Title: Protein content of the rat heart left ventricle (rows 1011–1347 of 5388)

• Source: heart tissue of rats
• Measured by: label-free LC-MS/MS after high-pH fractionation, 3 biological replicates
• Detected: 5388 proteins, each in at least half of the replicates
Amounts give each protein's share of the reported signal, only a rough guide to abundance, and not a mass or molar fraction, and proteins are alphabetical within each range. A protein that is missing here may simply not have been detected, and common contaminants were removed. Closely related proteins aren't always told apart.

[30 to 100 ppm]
Aars1 (Alanine--tRNA ligase, cytoplasmic) [P50475]; Aarsd1 (Alanyl-tRNA editing protein Aarsd1) [Q5XI97]; Abcc9 (ATP-binding cassette, subfamily C (CFTR/MRP), member 9) [ENSRNOP00000052402]; Abce1 (ATP-binding cassette, subfamily E (OABP), member 1) [ENSRNOP00000024753]; Acot7 (acyl-CoA thioesterase 7) [ENSRNOP00000014213]; Acp1 (Low molecular weight phosphotyrosine protein phosphatase) [P41498]; Acp6 (acid phosphatase 6, lysophosphatidic) [ENSRNOP00000044125]; Actr2 (ARP2 actin-related protein 2 homolog (yeast)) [ENSRNOP00000006607]; Acyp1 (acylphosphatase 1, erythrocyte (common) type) [ENSRNOP00000009086]; Add1 (adducin 1 (alpha)) [ENSRNOP00000018072]; Adhfe1 (alcohol dehydrogenase, iron containing, 1) [ENSRNOP00000009462]; Adk (adenosine kinase) [ENSRNOP00000016709]; Agt (angiotensinogen (serpin peptidase inhibitor, clade A, member 8)) [ENSRNOP00000024917]; Akap2 (A kinase (PRKA) anchor protein 2) [ENSRNOP00000015576]; Akr1c9 (3-alpha-hydroxysteroid dehydrogenase) [P23457]; Alad (Delta-aminolevulinic acid dehydratase) [P06214]; Aldh3a2 (aldehyde dehydrogenase 3 family, member A2) [ENSRNOP00000061762]; Ambp (alpha-1-microglobulin/bikunin precursor) [ENSRNOP00000009248]; Ap1b1 (adaptor-related protein complex 1, beta 1 subunit) [ENSRNOP00000054218].
Ap2a1 (adaptor-related protein complex 2, alpha 1 subunit) [ENSRNOP00000020304]; Ap2m1 (adaptor-related protein complex 2, mu 1 subunit) [ENSRNOP00000054900]; Apeh (acylaminoacyl-peptide hydrolase) [ENSRNOP00000043843]; Apoa2 (Apolipoprotein A-II) [P04638]; Arl8b (ADP-ribosylation factor-like 8B) [ENSRNOP00000010053]; Arpc1a (actin related protein 2/3 complex, subunit 1A) [ENSRNOP00000001319]; Arpc3 (actin related protein 2/3 complex, subunit 3) [ENSRNOP00000011499]; Arpc4 (actin related protein 2/3 complex, subunit 4) [ENSRNOP00000011937]; Asah1 (N-acylsphingosine amidohydrolase (acid ceramidase) 1) [ENSRNOP00000013463]; Asmtl (acetylserotonin O-methyltransferase-like) [ENSRNOP00000038215]; Asph (aspartate-beta-hydroxylase) [ENSRNOP00000048656]; Atp2b1 (ATPase, Ca++ transporting, plasma membrane 1) [ENSRNOP00000005491]; Atxn10 (ataxin 10) [ENSRNOP00000021071]; Bcap31 (B-cell receptor-associated protein 31) [ENSRNOP00000025813]; Bcl2l13 (BCL2-like 13 (apoptosis facilitator)) [ENSRNOP00000016561]; Blmh (bleomycin hydrolase) [ENSRNOP00000005125]; Bpgm (2,3-bisphosphoglycerate mutase) [ENSRNOP00000013566]; C5 (Complement C5 C5a anaphylatoxin) [ENSRNOP00000025534]; Cacna2d1 (calcium channel, voltage-dependent, alpha2/delta subunit 1) [ENSRNOP00000034572].
Capg (capping protein (actin filament), gelsolin-like) [ENSRNOP00000018562]; Capn1 (calpain 1, (mu/I) large subunit) [ENSRNOP00000028431]; Capns1 (calpain small subunit 1-like) [ENSRNOP00000067513]; Carhsp1 (Calcium-regulated heat stable protein 1) [Q9WU49]; Cbr4 (3-oxoacyl-[acyl-carrier-protein] reductase) [Q7TS56]; Cd34 (CD34 molecule) [ENSRNOP00000053987]; Cd81 (Cd81 molecule) [ENSRNOP00000027760]; Cd99 (CD99 molecule) [ENSRNOP00000067281]; Cdc37 (cell division cycle 37) [ENSRNOP00000051248]; Chordc1 (cysteine and histidine-rich domain (CHORD)-containing 1) [ENSRNOP00000030171]; Ciapin1 (Anamorsin) [Q5XID1]; Cisd2 (CDGSH iron sulfur domain 2) [ENSRNOP00000066613]; Ckap5 (cytoskeleton associated protein 5) [ENSRNOP00000021837]; Clic1 (chloride intracellular channel 1) [ENSRNOP00000060240]; Clip1 (CAP-Gly domain-containing linker protein 1) [Q9JK25]; Clpb (ClpB caseinolytic peptidase B homolog (E. coli)) [ENSRNOP00000026665]; Cmpk1 (cytidine monophosphate (UMP-CMP) kinase 1) [ENSRNOP00000010318]; Col15a1 (collagen, type XV, alpha 1) [ENSRNOP00000017217]; Col6a1 (collagen, type VI, alpha 1) [ENSRNOP00000001679].
Comt (Catechol O-methyltransferase) [P22734]; Copb1 (coatomer protein complex, subunit beta 1) [ENSRNOP00000016292]; Cops2 (COP9 signalosome subunit 2) [ENSRNOP00000012287]; Cops3 (COP9 signalosome subunit 3) [ENSRNOP00000004438]; Cops6 (COP9 signalosome subunit 6) [ENSRNOP00000001820]; Cox17 (COX17 cytochrome c oxidase copper chaperone) [ENSRNOP00000056297]; Cox20 (COX20 cytochrome C oxidase assembly factor) [ENSRNOP00000006154]; Cpne3 (copine III) [ENSRNOP00000008281]; Cryz (Quinone oxidoreductase) [Q6AYT0]; Csde1 (cold shock domain containing E1, RNA binding) [ENSRNOP00000051275]; Cspg4 (chondroitin sulfate proteoglycan 4) [ENSRNOP00000023326]; Csrp1 (cysteine and glycine-rich protein 1) [ENSRNOP00000011991]; Ctbp1 (C-terminal binding protein 1) [ENSRNOP00000062945]; Ctnnd1 (catenin (cadherin associated protein), delta 1) [ENSRNOP00000063519]; Ctsb (cathepsin B) [ENSRNOP00000014178]; Cul1 (cullin 1) [ENSRNOP00000007620]; Cul4a (cullin 4A) [ENSRNOP00000026653]; Cygb (Cytoglobin) [Q921A4]; Cyp27a1 (cytochrome P450, family 27, subfamily a, polypeptide 1) [ENSRNOP00000023152].
Czib (CXXC motif containing zinc binding protein) [Q498R7]; D2hgdh (D-2-hydroxyglutarate dehydrogenase) [ENSRNOP00000025711]; Dap3 (death associated protein 3) [ENSRNOP00000027608]; Ddost (dolichyl-diphosphooligosaccharide-protein glycosyltransferase) [ENSRNOP00000062365]; Dhrs11 (dehydrogenase/reductase (SDR family) member 11) [ENSRNOP00000038582]; Dmac2l (ATP synthase subunit s, mitochondrial) [Q5XIM4]; Dnajc8 (DnaJ homolog subfamily C member 8) [Q642C0]; Dpp3 (Dipeptidyl peptidase 3) [O55096]; Dync1i2 (dynein cytoplasmic 1 intermediate chain 2) [ENSRNOP00000060919]; Dynlrb1 (dynein light chain roadblock-type 1) [ENSRNOP00000060800]; Eef1b2 (Elongation factor 1-beta) [A6IPG1]; Ehbp1l1 (EH domain binding protein 1-like 1) [ENSRNOP00000028218]; Eif2s2 (eukaryotic translation initiation factor 2, subunit 2 beta) [ENSRNOP00000023786]; Eif3c (Eukaryotic translation initiation factor 3 subunit C) [B5DFC8]; Eif3el1 (eukaryotic translation initiation factor 3, subunit E) [ENSRNOP00000029790]; Eif3l (eukaryotic translation initiation factor 3, subunit L) [ENSRNOP00000014817]; Eif4g2 (eukaryotic translation initiation factor 4, gamma 2) [ENSRNOP00000062967]; Eif5 (Eukaryotic translation initiation factor 5) [Q07205]; Eml2 (echinoderm microtubule associated protein like 2) [ENSRNOP00000046691].
ENSRNOG00000045538 (Uncharacterized protein) [ENSRNOP00000064705]; ENSRNOG00000049677 (Uncharacterized protein) [ENSRNOP00000064982]; Epb41 (erythrocyte membrane protein band 4.1) [ENSRNOP00000013761]; Epdr1 (ependymin related 1) [ENSRNOP00000025674]; Erp44 (endoplasmic reticulum protein 44) [ENSRNOP00000007711]; Esyt1 (extended synaptotagmin-like protein 1) [ENSRNOP00000006119]; Etf1 (Eukaryotic peptide chain release factor subunit 1) [Q5U2Q7]; Farsa (Phenylalanine--tRNA ligase alpha subunit) [Q505J8]; Flot2 (flotillin 2) [ENSRNOP00000014104]; Fxr1 (rCG41429-like) [ENSRNOP00000065667]; Fyco1 (FYVE and coiled-coil domain containing 1) [ENSRNOP00000008630]; G3bp1 (GTPase activating protein (SH3 domain) binding protein 1) [ENSRNOP00000018149]; G3bp2 (GTPase activating protein (SH3 domain) binding protein 2) [ENSRNOP00000003346]; Get3 (ATPase Get3) [G3V9T7]; Gimap4 (GTPase, IMAP family member 4) [ENSRNOP00000038031]; Glg1 (golgi glycoprotein 1) [ENSRNOP00000025570]; Glod4 (glyoxalase domain containing 4) [ENSRNOP00000010386]; Glrx5 (glutaredoxin 5) [ENSRNOP00000005781]; Gmps (guanine monphosphate synthase) [ENSRNOP00000068021].
Gnb3 (Guanine nucleotide-binding protein G(I)/G(S)/G(T) subunit beta-3) [P52287]; Golgb1 (golgin B1) [ENSRNOP00000003255]; Gpt (Alanine aminotransferase 1) [P25409]; Grsf1 (G-rich RNA sequence binding factor 1) [ENSRNOP00000004551]; Gsk3b (glycogen synthase kinase 3 beta) [ENSRNOP00000003867]; Gsta3 (Glutathione S-transferase alpha-3) [P04904]; Gstz1 (glutathione S-transferase zeta 1) [ENSRNOP00000065390]; Hmces (coatomer protein complex, subunit gamma 1) [ENSRNOP00000016137]; Hnrnpc (heterogeneous nuclear ribonucleoproteins C1/C2-like) [ENSRNOP00000057257]; Hnrnpm (heterogeneous nuclear ribonucleoprotein M) [ENSRNOP00000032108]; Hnrnpr (heterogeneous nuclear ribonucleoprotein R) [ENSRNOP00000015971]; Hras (Harvey rat sarcoma virus oncogene) [ENSRNOP00000022363]; Htra2 (HtrA serine peptidase 2) [ENSRNOP00000030076]; Huwe1 (HECT, UBA and WWE domain containing 1) [ENSRNOP00000003882]; Iba57 (IBA57, iron-sulfur cluster assembly homolog (S. cerevisiae)) [ENSRNOP00000038337]; Igf2r (insulin-like growth factor 2 receptor) [ENSRNOP00000021840]; Igh-6 (Ig gamma-2B chain C region) [ENSRNOP00000044037]; Ighg3 (Immunoglobulin heavy constant gamma 3) [ENSRNOP00000060258]; Ighm (Uncharacterized protein) [ENSRNOP00000046692].
Impa1 (Inositol (myo)-1(or 4)-monophosphatase 1) [ENSRNOP00000014274]; Impa2 (inositol (myo)-1(or 4)-monophosphatase 2) [ENSRNOP00000025147]; Impdh2 (IMP (inosine 5-monophosphate) dehydrogenase 2) [ENSRNOP00000040635]; Inpp5a (Inositol polyphosphate-5-phosphatase A) [D3ZZX1]; Inppl1 (Phosphatidylinositol 3,4,5-trisphosphate 5-phosphatase 2) [Q9WVR3]; Ipo7 (importin 7) [ENSRNOP00000014004]; Isoc1 (isochorismatase domain containing 1) [ENSRNOP00000026706]; Isoc2a (similar to isochorismatase domain containing 2) [ENSRNOP00000066553]; Isoc2b (isochorismatase domain containing 2b) [ENSRNOP00000022621]; Itga6 (integrin, alpha 6) [ENSRNOP00000039474]; Itpa (inosine triphosphatase (nucleoside triphosphate pyrophosphatase)) [ENSRNOP00000028838]; Kank2 (KN motif and ankyrin repeat domain-containing protein 2) [D3ZD05]; Kng1 (kininogen 1-like 1) [ENSRNOP00000055278]; Kpna2 (karyopherin alpha 2) [ENSRNOP00000020795]; Kpna4 (karyopherin alpha 4 (importin alpha 3)) [ENSRNOP00000014384]; Kyat1 (cysteine conjugate-beta lyase, cytoplasmic) [ENSRNOP00000021865]; Lactb2 (lactamase, beta 2) [ENSRNOP00000010369]; Lgals5 (lectin, galactose binding, soluble 5) [ENSRNOP00000016897]; Limch1 (LIM and calponin homology domains 1) [ENSRNOP00000063345].
Lman2 (lectin, mannose-binding 2) [ENSRNOP00000021638]; Lnpep (Leucyl-cystinyl aminopeptidase) [P97629]; Lpl (lipoprotein lipase) [ENSRNOP00000016543]; Lpp (LIM domain containing preferred translocation partner in lipoma) [ENSRNOP00000042917]; Map1b (Microtubule-associated protein 1B) [P15205]; Map2k1 (mitogen activated protein kinase kinase 1) [ENSRNOP00000013933]; Mat2a (rCG56483-like) [ENSRNOP00000018170]; Matr3 (matrin 3) [ENSRNOP00000026949]; Mecr (mitochondrial trans-2-enoyl-CoA reductase) [ENSRNOP00000031375]; Memo1 (Protein MEMO1) [Q4QQR9]; MGC94207 (similar to RIKEN cDNA C030006K11) [ENSRNOP00000021775]; Mgll (Monoglyceride lipase) [Q8R431]; Mgst3 (microsomal glutathione S-transferase 3) [ENSRNOP00000005719]; Mpi (Mannose-6-phosphate isomerase) [Q68FX1]; Mrpl1 (mitochondrial ribosomal protein L1) [ENSRNOP00000002834]; Mrpl37 (Large ribosomal subunit protein mL37) [Q6AXT0]; Mrps22 (mitochondrial ribosomal protein S22) [ENSRNOP00000067192]; Mrps27 (mitochondrial ribosomal protein S27) [ENSRNOP00000023286]; Mrps31 (Small ribosomal subunit protein mS31) [B0BN56].
Mrps35 (mitochondrial ribosomal protein S35) [ENSRNOP00000002520]; Msi2 (musashi RNA-binding protein 2) [ENSRNOP00000003164]; Mt-co1 (Cytochrome c oxidase subunit 1) [P05503]; Mt-nd4 (NADH-ubiquinone oxidoreductase chain 4) [P05508]; Myo18a (myosin XVIIIa) [ENSRNOP00000050980]; Mypn (myopalladin) [ENSRNOP00000054681]; Nadkd1 (NAD kinase 2, mitochondrial) [ENSRNOP00000022455]; Nans (N-acetylneuraminic acid synthase) [ENSRNOP00000012260]; Napa (N-ethylmaleimide-sensitive factor attachment protein, alpha) [ENSRNOP00000002044]; Ndufa1 (NADH dehydrogenase (ubiquinone) 1 alpha subcomplex, 1) [ENSRNOP00000058212]; Nebl (LIM zinc-binding domain-containing Nebulette-like) [ENSRNOP00000000158]; Nedd4 (neural precursor cell expressed, developmentally down-regulated 4, E3 ubiquitin protein ligase) [ENSRNOP00000063797]; Nfu1 (NFU1 iron-sulfur cluster scaffold) [ENSRNOP00000024884]; Nhlrc2 (NHL repeat containing 2) [ENSRNOP00000022788]; Nono (Non-POU domain-containing octamer-binding protein) [Q5FVM4]; Npm1 (nucleophosmin (nucleolar phosphoprotein B23, numatrin)) [ENSRNOP00000006591]; Nsf (N-ethylmaleimide-sensitive factor) [ENSRNOP00000006361]; Nt5e (5 nucleotidase, ecto) [ENSRNOP00000015057]; Numa1 (nuclear mitotic apparatus protein 1) [ENSRNOP00000000474].
Obsl1 (Obscurin-like protein 1) [D3ZZ80]; Ogt (O-linked N-acetylglucosamine (GlcNAc) transferase) [ENSRNOP00000004692]; Osbp (oxysterol binding protein) [ENSRNOP00000061365]; Oxsr1 (oxidative-stress responsive 1) [ENSRNOP00000018056]; Pacs1 (Phosphofurin acidic cluster sorting protein 1) [O88588]; Pafah1b2 (platelet-activating factor acetylhydrolase 1b, catalytic subunit 2) [ENSRNOP00000024828]; Pak2 (Serine/threonine-protein kinase PAK 2) [Q64303]; Pam16 (presequence translocase-associated motor 16 homolog (S. cerevisiae)) [ENSRNOP00000006314]; Pank4 (pantothenate kinase 4) [ENSRNOP00000019028]; Parp1 (Poly [ADP-ribose] polymerase 1) [P27008]; Parva (parvin, alpha) [ENSRNOP00000021671]; Parvb (parvin, beta) [ENSRNOP00000015665]; Pcyt2 (phosphate cytidylyltransferase 2, ethanolamine) [ENSRNOP00000051835]; Pdcd5 (programmed cell death 5) [ENSRNOP00000066699]; Pdia4 (protein disulfide isomerase family A, member 4) [ENSRNOP00000008728]; Pdk4 (pyruvate dehydrogenase kinase, isozyme 4) [ENSRNOP00000012759]; Pfdn1 (prefoldin subunit 1) [ENSRNOP00000025353]; Pfkp (ATP-dependent 6-phosphofructokinase, platelet type) [P47860]; Pgm2 (phosphoglucomutase 2) [ENSRNOP00000002977].
Pitpna (Phosphatidylinositol transfer protein alpha isoform) [P16446]; Plaa (Phospholipase A-2-activating protein) [P54319]; Plcb4 (phospholipase C, beta 4) [ENSRNOP00000045972]; Plcd1 (phospholipase C, delta 1) [ENSRNOP00000042824]; Plin5 (Perilipin-5) [M0R7Z9]; Pls3 (plastin 3) [ENSRNOP00000056912]; Podxl (podocalyxin-like) [ENSRNOP00000016991]; Pon1 (paraoxonase 1) [ENSRNOP00000011823]; Por (P450 (cytochrome) oxidoreductase) [ENSRNOP00000001961]; Ppm1a (protein phosphatase, Mg2+/Mn2+ dependent, 1A) [ENSRNOP00000008238]; Ppp1r7 (protein phosphatase 1, regulatory subunit 7) [ENSRNOP00000022854]; Ppp5c (Serine/threonine-protein phosphatase 5) [P53042]; Prdx4 (peroxiredoxin 4) [ENSRNOP00000005014]; Prkag1 (protein kinase, AMP-activated, gamma 1 non-catalytic subunit) [ENSRNOP00000020093]; Prkcsh (protein kinase C substrate 80K-H) [ENSRNOP00000018009]; Prodh1 (proline dehydrogenase (oxidase) 1) [ENSRNOP00000002576]; Prosc (proline synthetase co-transcribed homolog (bacterial)) [ENSRNOP00000055400]; Psmb2 (Proteasome subunit beta type-2) [P40307]; Psmb7 (proteasome (prosome, macropain) subunit, beta type 7) [ENSRNOP00000016876].
Psmd12 (proteasome (prosome, macropain) 26S subunit, non-ATPase, 12) [ENSRNOP00000004283]; Psmd5 (proteasome (prosome, macropain) 26S subunit, non-ATPase, 5) [ENSRNOP00000025433]; Ptcd3 (Pentatricopeptide repeat domain 3) [ENSRNOP00000012622]; Ptges3 (prostaglandin E synthase 3 (cytosolic)) [ENSRNOP00000003787]; Ptma (prothymosin alpha) [ENSRNOP00000059708]; Ptpmt1 (protein tyrosine phosphatase, mitochondrial 1) [ENSRNOP00000013584]; Rab1a (RAB1, member RAS oncogene family) [ENSRNOP00000045598]; Rab6a (RAB6A, member RAS oncogene family) [ENSRNOP00000025104]; Rabggta (Rab geranylgeranyltransferase, alpha subunit) [ENSRNOP00000049261]; Rad23b (UV excision repair protein RAD23 homolog B) [Q4KMA2]; Rala (v-ral simian leukemia viral oncogene homolog A (ras related)) [ENSRNOP00000018190]; Ranbp2 (E3 SUMO-protein ligase RanBP2-like) [ENSRNOP00000063941]; Rdx (radixin) [ENSRNOP00000035840]; RGD1304704 (similar to Hypothetical protein CGI-99) [ENSRNOP00000049155]; Rnpep (arginyl aminopeptidase (aminopeptidase B)) [ENSRNOP00000009198]; Rpl23 (ribosomal protein L23) [ENSRNOP00000005471]; Rpl24 (Large ribosomal subunit protein eL24) [P83732]; Rpl3 (ribosomal protein L3) [ENSRNOP00000060662]; Rpl35 (ribosomal protein L35) [ENSRNOP00000019162].
Rpl9 (Large ribosomal subunit protein uL6) [P17077]; Rps10 (Small ribosomal subunit protein eS10) [P63326]; Rps11 (Small ribosomal subunit protein uS17) [P62282]; Rps14 (ribosomal protein S14) [ENSRNOP00000056260]; Rps21 (ribosomal protein S21) [ENSRNOP00000008458]; Rps24 (ribosomal protein S24-like) [ENSRNOP00000048903]; Rps25 (ribosomal protein s25) [ENSRNOP00000033144]; Rps28 (Small ribosomal subunit protein eS28) [P62859]; Rtcd1 (RNA terminal phosphate cyclase domain 1) [ENSRNOP00000020149]; Rtn2 (Reticulon-2) [Q6WN19]; S100a1 (S100 calcium binding protein A1) [ENSRNOP00000017000]; S100a10 (S100 calcium binding protein A10) [ENSRNOP00000037097]; S100a11 (Protein S100-A11) [Q6B345]; S100a4 (Protein S100-A4) [P05942]; Sacm1l (SAC1 suppressor of actin mutations 1-like (yeast)) [ENSRNOP00000007223]; Sars1 (Serine--tRNA ligase, cytoplasmic) [Q6P799]; Sars2 (seryl-tRNA synthetase 2, mitochondrial) [ENSRNOP00000027166]; Sec23a (Sec23 homolog A (S. cerevisiae)) [ENSRNOP00000006369]; Serpina3m (serine (or cysteine) proteinase inhibitor, clade A, member 3M) [ENSRNOP00000013175].
Serpina4 (serpin peptidase inhibitor, clade A (alpha-1 antiproteinase, antitrypsin), member 4) [ENSRNOP00000013045]; Serpinf2 (serpin peptidase inhibitor, clade F (alpha-2 antiplasmin, pigment epithelium derived factor), member 2) [ENSRNOP00000004322]; Serpinh1 (serpin peptidase inhibitor, clade H (heat shock protein 47), member 1, (collagen binding protein 1)) [ENSRNOP00000022983]; Set (protein kinase N3) [ENSRNOP00000043911]; Sgcd (sarcoglycan, delta (dystrophin-associated glycoprotein)) [ENSRNOP00000003224]; Sh3bgr (SH3 domain binding glutamate-rich protein) [ENSRNOP00000063900]; Sh3kbp1 (SH3 domain-containing kinase-binding protein 1) [Q925Q9]; Slc25a42 (Mitochondrial coenzyme A transporter SLC25A42) [P0C546]; Slirp (SRA stem-loop interacting RNA binding protein) [ENSRNOP00000016479]; Snrpd3 (small nuclear ribonucleoprotein D3) [ENSRNOP00000065967]; Snx2 (sorting nexin 2) [ENSRNOP00000051352]; Snx5 (sorting nexin 5) [ENSRNOP00000008934]; Spag9 (sperm associated antigen 9) [ENSRNOP00000003777]; Sparc (secreted protein, acidic, cysteine-rich (osteonectin)) [ENSRNOP00000017486]; Spryd4 (SPRY domain-containing protein 4) [Q4FZT8]; Ssbp1 (single-stranded DNA binding protein 1, mitochondrial) [ENSRNOP00000016217]; Stoml2 (Stomatin-like protein 2, mitochondrial) [Q4FZT0]; Stx12 (Syntaxin-12) [G3V7P1]; Surf1 (uncharacterized LOC100912008) [ENSRNOP00000057954].
Syne1 (spectrin repeat containing, nuclear envelope 1) [ENSRNOP00000050794]; Synj2bp (Synaptojanin-2-binding protein) [Q9WVJ4]; Tacc2 (transforming, acidic coiled-coil containing protein 2) [ENSRNOP00000051820]; Tardbp (TAR DNA binding protein) [ENSRNOP00000041889]; Tars2 (threonyl-tRNA synthetase 2, mitochondrial (putative)) [ENSRNOP00000044548]; Tbrg4 (transforming growth factor beta regulator 4) [ENSRNOP00000053972]; Tcaim (T cell activation inhibitor, mitochondrial) [ENSRNOP00000005440]; Tecr (Very-long-chain enoyl-CoA reductase) [Q64232]; Tecrl (trans-2,3-enoyl-CoA reductase-like) [ENSRNOP00000002621]; Tesc (tescalcin) [ENSRNOP00000001490]; Tgfbi (transforming growth factor, beta induced) [ENSRNOP00000016389]; Tgm2 (Protein-glutamine gamma-glutamyltransferase 2) [Q9WVJ6]; Thop1 (Thimet oligopeptidase) [P24155]; Timm8b (Mitochondrial import inner membrane translocase subunit Tim8 B) [P62078]; Tmem126a (Transmembrane protein 126A) [Q5HZA9]; Tmem38a (transmembrane protein 38a) [ENSRNOP00000059284]; Tmlhe (Trimethyllysine dioxygenase, mitochondrial) [Q91ZW6]; Tmpo (Lamina-associated polypeptide 2, isoform beta) [Q62733]; Tmsb4x (thymosin, beta 4, X chromosome) [ENSRNOP00000066062].
Tnni3k (TNNI3 interacting kinase) [ENSRNOP00000031479]; Tom1 (target of myb1 (chicken)) [ENSRNOP00000018880]; Tomm22 (translocase of outer mitochondrial membrane 22 homolog (yeast)) [ENSRNOP00000019323]; Tomm34 (translocase of outer mitochondrial membrane 34) [ENSRNOP00000049550]; Tomm40 (translocase of outer mitochondrial membrane 40 homolog (yeast)) [ENSRNOP00000025281]; Tp53i3 (Quinone oxidoreductase-like protein 2) [B0BNC9]; Tpd52l2 (tumor protein D52-like 2) [ENSRNOP00000020374]; Tpm2 (Tropomyosin beta chain) [P58775]; Tpm3 (tropomyosin 3) [ENSRNOP00000023567]; Tppp3 (Tubulin polymerization-promoting protein family member 3) [Q5PPN5]; Tpr (translocated promoter region, nuclear basket protein) [ENSRNOP00000062172]; Trim28 (Transcription intermediary factor 1-beta) [O08629]; Trim55 (tripartite motif-containing 55) [ENSRNOP00000017125]; Trnt1 (CCA tRNA nucleotidyltransferase 1, mitochondrial-like) [ENSRNOP00000008527]; Ttc38 (tetratricopeptide repeat domain 38) [ENSRNOP00000021583]; Tubb2a (tubulin, beta 2A class IIa) [ENSRNOP00000023611]; Uap1l1 (UDP-N-acteylglucosamine pyrophosphorylase 1-like 1) [ENSRNOP00000017373]; Ube2m (ubiquitin-conjugating enzyme E2M) [ENSRNOP00000034271]; Uggt1 (UDP-glucose:glycoprotein glucosyltransferase 1) [Q9JLA3].
Upf1 (UPF1 regulator of nonsense transcripts homolog (yeast)) [ENSRNOP00000027268]; Usp14 (ubiquitin specific peptidase 14 (tRNA-guanine transglycosylase)) [ENSRNOP00000020537]; Usp24 (ubiquitin specific peptidase 24) [ENSRNOP00000030696]; Usp9x (ubiquitin specific peptidase 9, X-linked) [ENSRNOP00000043441]; Vamp3 (vesicle-associated membrane protein 3) [ENSRNOP00000048364]; Vat1 (Synaptic vesicle membrane protein VAT-1 homolog) [Q3MIE4]; Vnn1 (vanin 1) [ENSRNOP00000021694]; Vps13c (vacuolar protein sorting 13C (yeast)) [ENSRNOP00000054331]; Vps29 (vacuolar protein sorting 29 homolog (S. cerevisiae)) [ENSRNOP00000001717]; Vtn (vitronectin) [ENSRNOP00000046415]; Xirp1 (xin actin-binding repeat-containing protein 1-like) [ENSRNOP00000052739]; Xpo1 (exportin 1) [ENSRNOP00000014062]; Yars (tyrosyl-tRNA synthetase) [ENSRNOP00000010674]; Zyx (zyxin) [ENSRNOP00000023537].